# MDM35, Mitochondrial distribution and morphology protein 35, Saccharomyces cerevisiae [O60200]

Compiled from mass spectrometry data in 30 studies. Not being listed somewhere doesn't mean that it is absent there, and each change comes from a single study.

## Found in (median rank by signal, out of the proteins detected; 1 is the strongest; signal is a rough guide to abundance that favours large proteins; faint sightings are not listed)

• colonies	no. 890 of 2500 (1 study)
• cultured cells	no. 1500 of 3500 (24 studies, middle half 1200 to 2300)

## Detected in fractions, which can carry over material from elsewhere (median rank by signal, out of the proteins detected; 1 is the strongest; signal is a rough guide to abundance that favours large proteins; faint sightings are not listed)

• cultured cells, mitochondria	no. 350 of 2800 (3 studies, 180 to 480)

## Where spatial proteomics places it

• mitochondrion	yeast cells

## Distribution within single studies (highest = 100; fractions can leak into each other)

• fractions of cultured cells: 3,000 g pellet 100, 1,000 g pellet 75, 6,000 g pellet 28

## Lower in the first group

• diploid SK1 budding yeast cells; 10 h vs 0 h in sporulation medium: 1.8-fold (n=3)
• Saccharomyces cerevisiae W303-derived yeast cells; atg13 deletion vs wild type, both under nitrogen starvation: 1.5-fold (n=3)
• Saccharomyces cerevisiae W303-derived yeast cells; atg13 pho81 double deletion vs wild type, both under nitrogen starvation: 1.8-fold (n=3)
• mitochondria isolated from Saccharomyces cerevisiae YPH499 cells; 37 °C vs 23 °C in wild type: 2-fold (n=4)

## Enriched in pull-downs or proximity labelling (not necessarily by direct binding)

• streptavidin pull-downs of biotinylated proteins from isolated mitochondria of Saccharomyces cerevisiae; intermembrane space APEX vs no APEX, wild type: quantified only in WT IMS-APEX (n=4)